Sus scrofa PDS5A (PDS5 cohesin associated factor A) [A0A287BMZ8]

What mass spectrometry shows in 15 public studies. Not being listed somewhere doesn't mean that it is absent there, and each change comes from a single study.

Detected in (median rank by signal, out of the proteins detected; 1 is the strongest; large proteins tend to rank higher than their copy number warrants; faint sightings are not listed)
granulosa cells; rank 310 of 3700 (2 studies, 140 to 470)
pancreatic ductal organoids; rank 1700 of 8300 (1 study)
peripheral blood mononuclear cells; rank 1100 of 2800 (1 study)
anterior pituitary cells; rank 1700 of 6400 (1 study)
ileum; rank 1600 of 3300 (1 study)
endometrium; rank 2100 of 5100 (1 study)
pituitary gland; rank 2400 of 6400 (1 study)
stomach fundus; rank 1500 of 2400 (1 study)
jejunum; rank 1800 of 3500 (1 study)
left atrium; rank 2400 of 5200 (1 study)
right atrium; rank 2400 of 5200 (1 study)
stomach pylorus; rank 2000 of 3000 (1 study)
liver; rank 2800 of 5600 (1 study)
right ventricle; rank 2700 of 5000 (1 study)
left ventricle; rank 2700 of 5000 (1 study)
proximal colon; rank 2300 of 3500 (1 study)
cecum; rank 2300 of 3500 (1 study)
pancreas; rank 3100 of 6500 (2 studies, 2900 to 3200)
lung; rank 3000 of 6100 (1 study)
lung; rank 2800 of 4600 (1 study)
longissimus dorsi muscle; rank 3200 of 5100 (1 study)

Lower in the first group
6 months vs 0 months old, large-body Lijiang pigs — longissimus dorsi muscle of large-body Lijiang pigs — 2.1-fold (n=3)